## Carboxypeptidase B2 (APZ42_026095), Daphnia magna

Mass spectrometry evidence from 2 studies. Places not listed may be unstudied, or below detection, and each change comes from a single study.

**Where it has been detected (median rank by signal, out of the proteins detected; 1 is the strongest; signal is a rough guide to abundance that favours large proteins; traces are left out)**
* gut — no. 250 of 5000 (1 study)
* whole body — no. 290 of 4400 (1 study)
* whole organism — no. 300 of 2300 (1 study)